== Oryza sativa Os02g0705400 protein (P0680A05.8-1) ==

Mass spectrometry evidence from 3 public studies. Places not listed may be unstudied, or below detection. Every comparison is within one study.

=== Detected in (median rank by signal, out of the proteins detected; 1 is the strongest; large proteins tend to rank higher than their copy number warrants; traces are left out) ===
seedling  rank 1800 of 4200 (1 study)
leaf  rank 2500 of 7700 (2 studies, 1600 to 3400)
seed  rank 3600 of 6000 (1 study)